**PER1 – 1-Cys peroxiredoxin PER1, Arabidopsis thaliana**

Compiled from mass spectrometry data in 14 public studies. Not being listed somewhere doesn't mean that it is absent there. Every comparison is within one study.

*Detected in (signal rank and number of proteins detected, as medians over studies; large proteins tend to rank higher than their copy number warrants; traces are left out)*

dry seed; no. 20 of 2800 (1 study)
seed; no. 25 of 1400 (3 studies, 22 to 46)
leaf; no. 1600 of 2700 (2 studies, 1100 to 2200)

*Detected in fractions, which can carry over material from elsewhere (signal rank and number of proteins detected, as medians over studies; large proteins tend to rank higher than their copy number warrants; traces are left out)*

germinating seed, heat-stable proteome; no. 16 of 490 (1 study)
seed, heat-stable proteome; no. 18 of 250 (1 study)
seed, monosomes; no. 100 of 6300 (1 study)
seedling, heat-stable proteome; no. 53 of 650 (1 study)
seed, polysomes; no. 480 of 5300 (1 study)
hypocotyl, cytosol; no. 780 of 2900 (1 study)

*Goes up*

G. diazotrophicus PAL5 volatiles (21 days) vs no volatiles, in roots of Arabidopsis thaliana seedlings: 6.7× (n=3)
Cvi-0 vs Col-0, imbibed seeds, monosomal fraction, in seeds of Arabidopsis thaliana accession Cvi-0 vs seeds of Arabidopsis thaliana accession Col-0: 2.5× (n=3)
Cvi-0 vs Col-0, imbibed seeds, polysomal fraction, in seeds of Arabidopsis thaliana accession Cvi-0 vs seeds of Arabidopsis thaliana accession Col-0: 3.4× (n=3)

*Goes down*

48 h vs 26 h after imbibition, in seeds of Arabidopsis thaliana Col-0: 1.7× (n=3)
72 h vs 48 h after imbibition, in seeds of Arabidopsis thaliana Col-0: 1.7× (n=3)
24 h white light vs 0 h (etiolated), in whole seedlings of Arabidopsis thaliana Col-0 grown 3 days in the dark: 2.9× (n=3)
48 h white light vs 0 h (etiolated), in whole seedlings of Arabidopsis thaliana Col-0 grown 3 days in the dark: 5.6× (n=3)
72 h white light vs 0 h (etiolated), in whole seedlings of Arabidopsis thaliana Col-0 grown 3 days in the dark: 7.9× (n=3)
96 h white light vs 0 h (etiolated), in whole seedlings of Arabidopsis thaliana Col-0 grown 3 days in the dark: 9.7× (n=3)
heterozygous uS10c deletion vs wild type, in 3-day-old Arabidopsis thaliana seedlings: 3.9× (n=3)
bpg2 mutant with heterozygous uS10c deletion vs wild type, in 3-day-old Arabidopsis thaliana seedlings: 1.5× (n=3)

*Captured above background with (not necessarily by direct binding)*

nuclear TurboID-YFP-NLS vs wild type, both with 50 µM biotin for 3 h, in streptavidin pull-downs from 5-day-old Arabidopsis thaliana seedlings: quantified only in nuclear TbID 3 h (n=3)
CHR4 pull-down vs YFP alone, in GFP-trap pull-downs from nuclei of Arabidopsis thaliana shoot tissue: quantified only in CHR4 bait (n=3)